LOC543264, Polyadenylate-binding protein, Triticum aestivum

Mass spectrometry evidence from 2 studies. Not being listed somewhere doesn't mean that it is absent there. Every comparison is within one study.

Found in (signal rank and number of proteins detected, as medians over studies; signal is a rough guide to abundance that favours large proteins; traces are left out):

* leaf	#150 of 4100 (1 study)
* wheat flour	#370 of 1900 (1 study)
* sourdough (microbial community with Triticum aestivum)	#860 of 2500 (1 study)